**CC2D1A (Coiled-coil and C2 domain containing 1A) in Macaca fascicularis**

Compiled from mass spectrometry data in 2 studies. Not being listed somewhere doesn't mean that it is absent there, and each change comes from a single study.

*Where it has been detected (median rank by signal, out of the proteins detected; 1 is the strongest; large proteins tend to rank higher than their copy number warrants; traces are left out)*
• cerebral cortex; #2600 of 5300 (1 study)
• spinal cord; #2700 of 5200 (1 study)

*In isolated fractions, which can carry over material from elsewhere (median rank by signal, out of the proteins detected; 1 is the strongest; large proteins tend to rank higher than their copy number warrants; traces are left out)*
• cerebral cortex, synaptosomes; #1600 of 7900 (1 study)